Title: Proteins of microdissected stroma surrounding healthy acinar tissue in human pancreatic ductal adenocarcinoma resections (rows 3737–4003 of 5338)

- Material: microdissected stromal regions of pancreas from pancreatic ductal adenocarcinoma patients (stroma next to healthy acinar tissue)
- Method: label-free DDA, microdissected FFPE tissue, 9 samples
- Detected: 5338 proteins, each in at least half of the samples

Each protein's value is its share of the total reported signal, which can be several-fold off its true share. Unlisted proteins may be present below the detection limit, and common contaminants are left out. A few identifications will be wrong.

gene name	accession	description	abundance (ppm)	detected in
ALG1	Q9BT22	Chitobiosyldiphosphodolichol beta-mannosyltransferase	5.6	8/9
PDGFB	P01127	Platelet-derived growth factor subunit B	5.6	6/9
DFFA	O00273	DNA fragmentation factor subunit alpha	5.6	9/9
PPP1R9B	Q96SB3	Neurabin-2	5.6	8/9
DCTN4	Q9UJW0	Dynactin subunit 4	5.6	9/9
CYP7B1	O75881	Cytochrome P450 7B1	5.6	6/9
CCNDBP1	O95273	Cyclin-D1-binding protein 1	5.6	5/9
INTS11	Q5TA45	Integrator complex subunit 11	5.6	8/9
NUP88	Q99567	Nuclear pore complex protein Nup88	5.6	8/9
LRRC15	Q8TF66	Leucine-rich repeat-containing protein 15	5.6	8/9
TMEM65	Q6PI78	Transmembrane protein 65	5.6	8/9
JPT2	Q9H910	Jupiter microtubule associated homolog 2	5.6	9/9
GAL3ST4	Q96RP7	Galactose-3-O-sulfotransferase 4	5.6	9/9
DHX29	Q7Z478	ATP-dependent RNA helicase DHX29	5.6	9/9
UBQLN1	Q9UMX0	Ubiquilin-1	5.6	7/9
SGCE	O43556	Epsilon-sarcoglycan	5.5	7/9
ENO3	P13929	Beta-enolase	5.5	9/9
FARS2	O95363	Phenylalanine--tRNA ligase, mitochondrial	5.5	8/9
PI16	Q6UXB8	Peptidase inhibitor 16	5.5	8/9
LCP2	Q13094	Lymphocyte cytosolic protein 2	5.5	8/9
MRPL12	P52815	Large ribosomal subunit protein bL12m	5.5	9/9
SH3BGRL2	Q9UJC5	SH3 domain-binding glutamic acid-rich-like protein 2	5.5	8/9
MIOS	Q9NXC5	GATOR2 complex protein MIOS	5.5	9/9
COG3	Q96JB2	Conserved oligomeric Golgi complex subunit 3	5.5	9/9
FBXO2	Q9UK22	F-box only protein 2	5.4	9/9
GHRL	Q9UBU3	Appetite-regulating hormone	5.4	9/9
MRPS27	Q92552	Small ribosomal subunit protein mS27	5.4	8/9
H2BC1	Q96A08	Histone H2B type 1-A	5.4	7/9
OSBPL10	Q9BXB5	Oxysterol-binding protein-related protein 10	5.4	9/9
COQ5	Q5HYK3	2-methoxy-6-polyprenyl-1,4-benzoquinol methylase, mitochondrial	5.4	8/9
SUPV3L1	Q8IYB8	ATP-dependent RNA helicase SUPV3L1, mitochondrial	5.4	9/9
CIAO2A	Q9H5X1	Cytosolic iron-sulfur assembly component 2A	5.4	9/9
TRIM22	Q8IYM9	E3 ubiquitin-protein ligase TRIM22	5.4	9/9
FLRT2	O43155	Leucine-rich repeat transmembrane protein FLRT2	5.4	9/9
PSPH	P78330	Phosphoserine phosphatase	5.4	9/9
UFSP2	Q9NUQ7	Ufm1-specific protease 2	5.3	8/9
CHST14	Q8NCH0	Carbohydrate sulfotransferase 14	5.3	8/9
DHX38	Q92620	Pre-mRNA-splicing factor ATP-dependent RNA helicase PRP16	5.3	7/9
ARHGEF40	Q8TER5	Rho guanine nucleotide exchange factor 40	5.3	8/9
GSDME	O60443	Gasdermin-E	5.3	8/9
JTB	O76095	Protein JTB	5.3	8/9
MARK2	Q7KZI7	Serine/threonine-protein kinase MARK2	5.3	9/9
ITGA11	Q9UKX5	Integrin alpha-11	5.3	8/9
SH2D4A	Q9H788	SH2 domain-containing protein 4A	5.3	9/9
VIPAS39	Q9H9C1	Spermatogenesis-defective protein 39 homolog	5.3	8/9
RNF123	Q5XPI4	E3 ubiquitin-protein ligase RNF123	5.3	7/9
WNK2	Q9Y3S1	Serine/threonine-protein kinase WNK2	5.3	8/9
ZNF207	O43670	BUB3-interacting and GLEBS motif-containing protein ZNF207	5.3	7/9
CXADR	P78310	Coxsackievirus and adenovirus receptor	5.3	8/9
P0DOX6	P0DOX6	Immunoglobulin mu heavy chain	5.3	7/9
VSIG1	Q86XK7	V-set and immunoglobulin domain-containing protein 1	5.3	7/9
CERT1	Q9Y5P4	Ceramide transfer protein	5.3	9/9
STUB1	Q9UNE7	E3 ubiquitin-protein ligase CHIP	5.3	9/9
THOC5	Q13769	THO complex subunit 5	5.3	8/9
PLIN1	O60240	Perilipin-1	5.3	8/9
OTULIN	Q96BN8	Ubiquitin thioesterase otulin	5.2	8/9
NUDT19	A8MXV4	Acyl-coenzyme A diphosphatase NUDT19	5.2	9/9
ARFIP2	P53365	Arfaptin-2	5.2	9/9
MMP1	P03956	Interstitial collagenase	5.2	9/9
PDE3A	Q14432	cGMP-inhibited 3',5'-cyclic phosphodiesterase 3A	5.2	6/9
DPYS	Q14117	Dihydropyrimidinase	5.2	9/9
TSFM	P43897	Elongation factor Ts, mitochondrial	5.2	8/9
PIN4	Q9Y237	Peptidyl-prolyl cis-trans isomerase NIMA-interacting 4	5.2	7/9
FUCA2	Q9BTY2	Plasma alpha-L-fucosidase	5.2	9/9
DERPC	P0CG12	Decreased expression in renal and prostate cancer protein	5.2	8/9
CD36	P16671	Platelet glycoprotein 4	5.2	7/9
FUT8	Q9BYC5	Alpha-(1,6)-fucosyltransferase	5.2	8/9
TBL1XR1	Q9BZK7	F-box-like/WD repeat-containing protein TBL1XR1	5.2	9/9
EPHX4	Q8IUS5	Epoxide hydrolase 4	5.2	8/9
ZW10	O43264	Centromere/kinetochore protein zw10 homolog	5.2	9/9
GEMIN5	Q8TEQ6	Gem-associated protein 5	5.2	7/9
RBMXL1	Q96E39	RNA binding motif protein, X-linked-like-1	5.2	9/9
INTS4	Q96HW7	Integrator complex subunit 4	5.2	8/9
RABAC1	Q9UI14	Prenylated Rab acceptor protein 1	5.2	8/9
NSUN5	Q96P11	28S rRNA (cytosine-C(5))-methyltransferase	5.2	6/9
MYO5A	Q9Y4I1	Unconventional myosin-Va	5.2	7/9
ZMPSTE24	O75844	CAAX prenyl protease 1 homolog	5.2	9/9
CENPV	Q7Z7K6	Centromere protein V	5.2	7/9
ALCAM	Q13740	CD166 antigen	5.2	6/9
VTA1	Q9NP79	Vacuolar protein sorting-associated protein VTA1 homolog	5.2	9/9
FMO5	P49326	Flavin-containing monooxygenase 5	5.1	8/9
AASDHPPT	Q9NRN7	L-aminoadipate-semialdehyde dehydrogenase-phosphopantetheinyl transferase	5.1	9/9
QTRT1	Q9BXR0	Queuine tRNA-ribosyltransferase catalytic subunit 1	5.1	9/9
SYTL4	Q96C24	Synaptotagmin-like protein 4	5.1	7/9
HMCN2	Q8NDA2	Hemicentin-2	5.1	8/9
SYNE1	Q8NF91	Nesprin-1	5.1	7/9
STX5	Q13190	Syntaxin-5	5.1	9/9
HNRNPLL	Q8WVV9	Heterogeneous nuclear ribonucleoprotein L-like	5.1	9/9
COL8A2	P25067	Collagen alpha-2(VIII) chain	5.1	8/9
PCDH1	Q08174	Protocadherin-1	5.1	8/9
IGLV3-19	P01714	Immunoglobulin lambda variable 3-19	5.1	8/9
SEPTIN10	Q9P0V9	Septin-10	5.1	8/9
FAM98C	Q17RN3	Protein FAM98C	5.1	8/9
ENSA	O43768	Alpha-endosulfine	5.1	8/9
TSC22D4	Q9Y3Q8	TSC22 domain family protein 4	5.1	9/9
GNAI1	P63096	Guanine nucleotide-binding protein G(i) subunit alpha-1	5	8/9
CDC42EP4	Q9H3Q1	Cdc42 effector protein 4	5	8/9
CA12	O43570	Carbonic anhydrase 12	5	6/9
UBE2O	Q9C0C9	(E3-independent) E2 ubiquitin-conjugating enzyme	5	8/9
POLR2L	P62875	DNA-directed RNA polymerases I, II, and III subunit RPABC5	5	9/9
GTF3C2	Q8WUA4	General transcription factor 3C polypeptide 2	5	8/9
BAIAP2	Q9UQB8	BAR/IMD domain-containing adapter protein 2	5	9/9
SPINT1	O43278	Kunitz-type protease inhibitor 1	5	9/9
ATP10B	O94823	Phospholipid-transporting ATPase VB	5	8/9
SHBG	P04278	Sex hormone-binding globulin	5	5/9
C1QTNF5	Q9BXJ0	Complement C1q tumor necrosis factor-related protein 5	5	9/9
OGT	O15294	UDP-N-acetylglucosamine--peptide N-acetylglucosaminyltransferase 110 kDa subunit	5	9/9
NMI	Q13287	N-myc-interactor	5	8/9
OTUD6B	Q8N6M0	Deubiquitinase OTUD6B	5	8/9
PLPP2	O43688	Phospholipid phosphatase 2	5	8/9
RUNDC1	Q96C34	RUN domain-containing protein 1	4.9	9/9
CYRIA	Q9H0Q0	CYFIP-related Rac1 interactor A	4.9	9/9
DTD1	Q8TEA8	D-aminoacyl-tRNA deacylase 1	4.9	9/9
RPL37	P61927	Large ribosomal subunit protein eL37	4.9	9/9
GABPA	Q06546	GA-binding protein alpha chain	4.9	8/9
ABCA8	O94911	ABC-type organic anion transporter ABCA8	4.9	7/9
GNPNAT1	Q96EK6	Glucosamine 6-phosphate N-acetyltransferase	4.9	9/9
NIPBL	Q6KC79	Nipped-B-like protein	4.9	8/9
FCSK	Q8N0W3	L-fucose kinase	4.9	9/9
NEU1	Q99519	Sialidase-1	4.9	9/9
TRPM4	Q8TD43	Transient receptor potential cation channel subfamily M member 4	4.9	9/9
TTYH3	Q9C0H2	Protein tweety homolog 3	4.9	7/9
GNG7	O60262	Guanine nucleotide-binding protein G(I)/G(S)/G(O) subunit gamma-7	4.9	7/9
TOMM34	Q15785	Mitochondrial import receptor subunit TOM34	4.9	8/9
RAB11FIP5	Q9BXF6	Rab11 family-interacting protein 5	4.9	9/9
AP3M2	P53677	AP-3 complex subunit mu-2	4.9	7/9
FERMT1	Q9BQL6	Fermitin family homolog 1	4.9	8/9
PPP3CB	P16298	Serine/threonine-protein phosphatase 2B catalytic subunit beta isoform	4.9	8/9
RPIA	P49247	Ribose-5-phosphate isomerase	4.8	9/9
ITLN1	Q8WWA0	Intelectin-1	4.8	8/9
RAB4A	P20338	Ras-related protein Rab-4A	4.8	8/9
MRPL49	Q13405	Large ribosomal subunit protein mL49	4.8	8/9
TRIQK	Q629K1	Triple QxxK/R motif-containing protein	4.8	8/9
TRMT112	Q9UI30	Multifunctional methyltransferase subunit TRM112-like protein	4.8	9/9
CSTF1	Q05048	Cleavage stimulation factor subunit 1	4.8	9/9
PDZD11	Q5EBL8	PDZ domain-containing protein 11	4.8	8/9
MPC2	O95563	Mitochondrial pyruvate carrier 2	4.8	7/9
RAB24	Q969Q5	Ras-related protein Rab-24	4.8	8/9
ATP11A	P98196	Phospholipid-transporting ATPase IH	4.8	9/9
INTS10	Q9NVR2	Integrator complex subunit 10	4.8	8/9
DNAJC5	Q9H3Z4	DnaJ homolog subfamily C member 5	4.8	9/9
PHLDB2	Q86SQ0	Pleckstrin homology-like domain family B member 2	4.7	9/9
CD48	P09326	CD48 antigen	4.7	6/9
AHCTF1	Q8WYP5	Protein ELYS	4.7	8/9
KDELR2	P33947	ER lumen protein-retaining receptor 2	4.7	9/9
ARMC10	Q8N2F6	Armadillo repeat-containing protein 10	4.7	7/9
MAP2K3	P46734	Dual specificity mitogen-activated protein kinase kinase 3	4.7	8/9
HARS2	P49590	Histidine--tRNA ligase, mitochondrial	4.7	9/9
QRICH1	Q2TAL8	Transcriptional regulator QRICH1	4.7	9/9
ARSL	P51690	Arylsulfatase L	4.7	9/9
MMP12	P39900	Macrophage metalloelastase	4.7	7/9
BOP1	Q14137	Ribosome biogenesis protein BOP1	4.7	7/9
FMR1	Q06787	Fragile X messenger ribonucleoprotein 1	4.7	8/9
ST3GAL1	Q11201	CMP-N-acetylneuraminate-beta-galactosamide-alpha-2,3-sialyltransferase 1	4.7	9/9
BPHL	Q86WA6	Serine hydrolase BPHL	4.7	9/9
CCNY	Q8ND76	Cyclin-Y	4.7	8/9
NAA50	Q9GZZ1	N-alpha-acetyltransferase 50	4.7	8/9
TIMM50	Q3ZCQ8	Mitochondrial import inner membrane translocase subunit TIM50	4.7	9/9
RCSD1	Q6JBY9	CapZ-interacting protein	4.7	8/9
SARM1	Q6SZW1	NAD(+) hydrolase SARM1	4.7	7/9
OXSM	Q9NWU1	3-oxoacyl-[acyl-carrier-protein] synthase, mitochondrial	4.7	9/9
SF3A2	Q15428	Splicing factor 3A subunit 2	4.7	9/9
GCAT	O75600	2-amino-3-ketobutyrate coenzyme A ligase, mitochondrial	4.7	9/9
ELMO1	Q92556	Engulfment and cell motility protein 1	4.7	9/9
SLC7A5	Q01650	Large neutral amino acids transporter small subunit 1	4.7	7/9
HEATR5B	Q9P2D3	HEAT repeat-containing protein 5B	4.7	8/9
CDC73	Q6P1J9	Parafibromin	4.6	8/9
PPP6R1	Q9UPN7	Serine/threonine-protein phosphatase 6 regulatory subunit 1	4.6	7/9
GPX7	Q96SL4	Glutathione peroxidase 7	4.6	8/9
RAB20	Q9NX57	Ras-related protein Rab-20	4.6	7/9
GZMK	P49863	Granzyme K	4.6	7/9
RWDD4	Q6NW29	RWD domain-containing protein 4	4.6	9/9
DHRS3	O75911	Short-chain dehydrogenase/reductase 3	4.6	9/9
GK	P32189	Glycerol kinase	4.6	8/9
MSI2	Q96DH6	RNA-binding protein Musashi homolog 2	4.6	8/9
HEPH	Q9BQS7	Hephaestin	4.6	8/9
POLR1B	Q9H9Y6	DNA-directed RNA polymerase I subunit RPA2	4.6	6/9
PPIC	P45877	Peptidyl-prolyl cis-trans isomerase C	4.6	7/9
TNPO2	O14787	Transportin-2	4.6	9/9
CGNL1	Q0VF96	Cingulin-like protein 1	4.6	8/9
BLOC1S3	Q6QNY0	Biogenesis of lysosome-related organelles complex 1 subunit 3	4.6	7/9
REG4	Q9BYZ8	Regenerating islet-derived protein 4	4.6	9/9
AGPAT5	Q9NUQ2	1-acyl-sn-glycerol-3-phosphate acyltransferase epsilon	4.6	9/9
NRP1	O14786	Neuropilin-1	4.6	7/9
MICAL2	O94851	[F-actin]-monooxygenase MICAL2	4.6	9/9
ABRACL	Q9P1F3	Costars family protein ABRACL	4.5	8/9
MRPL46	Q9H2W6	Large ribosomal subunit protein mL46	4.5	8/9
CLYBL	Q8N0X4	Citramalyl-CoA lyase, mitochondrial	4.5	8/9
DNAJC2	Q99543	DnaJ homolog subfamily C member 2	4.5	7/9
INTS1	Q8N201	Integrator complex subunit 1	4.5	8/9
HTT	P42858	Huntingtin	4.5	7/9
INSR	P06213	Insulin receptor	4.5	7/9
PLCH1	Q4KWH8	1-phosphatidylinositol 4,5-bisphosphate phosphodiesterase eta-1	4.5	8/9
COBL	O75128	Protein cordon-bleu	4.5	9/9
NDEL1	Q9GZM8	Nuclear distribution protein nudE-like 1	4.5	9/9
ADGRE5	P48960	Adhesion G protein-coupled receptor E5	4.5	8/9
VPS11	Q9H270	Vacuolar protein sorting-associated protein 11 homolog	4.5	8/9
IL18	Q14116	Interleukin-18	4.5	6/9
CD38	P28907	ADP-ribosyl cyclase/cyclic ADP-ribose hydrolase 1	4.5	8/9
BAAT	Q14032	Bile acid-CoA:amino acid N-acyltransferase	4.5	7/9
TMEM11	P17152	Transmembrane protein 11, mitochondrial	4.5	6/9
ESRP1	Q6NXG1	Epithelial splicing regulatory protein 1	4.5	9/9
NECAP1	Q8NC96	Adaptin ear-binding coat-associated protein 1	4.5	8/9
LMTK2	Q8IWU2	Serine/threonine-protein kinase LMTK2	4.5	8/9
GGT7	Q9UJ14	Glutathione hydrolase 7	4.5	9/9
BICD2	Q8TD16	Protein bicaudal D homolog 2	4.5	8/9
INPP1	P49441	Inositol polyphosphate 1-phosphatase	4.5	9/9
CFAP20	Q9Y6A4	Cilia- and flagella-associated protein 20	4.5	7/9
MAPRE3	Q9UPY8	Microtubule-associated protein RP/EB family member 3	4.5	7/9
ZNF512	Q96ME7	Zinc finger protein 512	4.5	8/9
ERAP2	Q6P179	Endoplasmic reticulum aminopeptidase 2	4.4	8/9
HEXIM1	O94992	Protein HEXIM1	4.4	7/9
DNAJC17	Q9NVM6	DnaJ homolog subfamily C member 17	4.4	8/9
TMEM30A	Q9NV96	Cell cycle control protein 50A	4.4	9/9
NOS1AP	O75052	Carboxyl-terminal PDZ ligand of neuronal nitric oxide synthase protein	4.4	6/9
DNMT1	P26358	DNA (cytosine-5)-methyltransferase 1	4.4	9/9
DR1	Q01658	Protein Dr1	4.4	7/9
PLCB3	Q01970	1-phosphatidylinositol 4,5-bisphosphate phosphodiesterase beta-3	4.4	9/9
FKBP8	Q14318	Peptidyl-prolyl cis-trans isomerase FKBP8	4.4	8/9
SCFD2	Q8WU76	Sec1 family domain-containing protein 2	4.4	9/9
SMARCB1	Q12824	SWI/SNF-related matrix-associated actin-dependent regulator of chromatin subfamily B member 1	4.4	7/9
HACD2	Q6Y1H2	Very-long-chain (3R)-3-hydroxyacyl-CoA dehydratase 2	4.4	5/9
H3C15	Q71DI3	Histone H3.2	4.4	7/9
CCDC90B	Q9GZT6	Coiled-coil domain-containing protein 90B, mitochondrial	4.4	8/9
GCDH	Q92947	Glutaryl-CoA dehydrogenase, mitochondrial	4.4	8/9
MUC13	Q9H3R2	Mucin-13	4.4	9/9
KPNA1	P52294	Importin subunit alpha-5	4.4	8/9
RNASE7	Q9H1E1	Ribonuclease 7	4.4	7/9
MGAT3	Q09327	Beta-1,4-mannosyl-glycoprotein 4-beta-N-acetylglucosaminyltransferase	4.4	9/9
WDR18	Q9BV38	WD repeat-containing protein 18	4.4	8/9
RAP1A	P62834	Ras-related protein Rap-1A	4.4	8/9
NDUFB8	O95169	NADH dehydrogenase [ubiquinone] 1 beta subcomplex subunit 8, mitochondrial	4.4	8/9
CEACAM7	Q14002	Cell adhesion molecule CEACAM7	4.4	8/9
LRRFIP2	Q9Y608	Leucine-rich repeat flightless-interacting protein 2	4.4	7/9
COG2	Q14746	Conserved oligomeric Golgi complex subunit 2	4.3	9/9
MISP3	Q96FF7	Uncharacterized protein MISP3	4.3	8/9
NFIB	O00712	Nuclear factor 1 B-type	4.3	9/9
KPNA4	O00629	Importin subunit alpha-3	4.3	8/9
STX6	O43752	Syntaxin-6	4.3	8/9
SYTL1	Q8IYJ3	Synaptotagmin-like protein 1	4.3	8/9
PPFIA1	Q13136	Liprin-alpha-1	4.3	9/9
ATP6AP2	O75787	Renin receptor	4.3	7/9
DHX32	Q7L7V1	Putative pre-mRNA-splicing factor ATP-dependent RNA helicase DHX32	4.3	8/9
CLPX	O76031	ATP-dependent clpX-like chaperone, mitochondrial	4.3	8/9
MRPL28	Q13084	Large ribosomal subunit protein bL28m	4.3	7/9
PACSIN3	Q9UKS6	Protein kinase C and casein kinase substrate in neurons protein 3	4.3	8/9
GPT	P24298	Alanine aminotransferase 1	4.3	9/9
MIEN1	Q9BRT3	Migration and invasion enhancer 1	4.3	9/9
TP53I11	O14683	Tumor protein p53-inducible protein 11	4.3	8/9
AMT	P48728	Aminomethyltransferase, mitochondrial	4.3	8/9
STRIP1	Q5VSL9	Striatin-interacting protein 1	4.2	8/9
AOC1	P19801	Diamine oxidase [copper-containing]	4.2	9/9
RIDA	P52758	2-iminobutanoate/2-iminopropanoate deaminase	4.2	8/9
MT-CO3	P00414	Cytochrome c oxidase subunit 3	4.2	7/9
STXBP6	Q8NFX7	Syntaxin-binding protein 6	4.2	9/9
AAK1	Q2M2I8	AP2-associated protein kinase 1	4.2	7/9
SIPA1	Q96FS4	Signal-induced proliferation-associated protein 1	4.2	9/9
CTNND2	Q9UQB3	Catenin delta-2	4.2	6/9
TRIM56	Q9BRZ2	E3 ubiquitin-protein ligase TRIM56	4.2	9/9
XDH	P47989	Xanthine dehydrogenase/oxidase	4.2	9/9
APAF1	O14727	Apoptotic protease-activating factor 1	4.2	8/9
KPNA3	O00505	Importin subunit alpha-4	4.2	7/9
ANKS4B	Q8N8V4	Ankyrin repeat and SAM domain-containing protein 4B	4.2	5/9
BTAF1	O14981	TATA-binding protein-associated factor 172	4.2	6/9
C11orf98	E9PRG8	Uncharacterized protein C11orf98	4.2	8/9
DDX24	Q9GZR7	ATP-dependent RNA helicase DDX24	4.2	8/9
GNL3	Q9BVP2	Guanine nucleotide-binding protein-like 3	4.2	7/9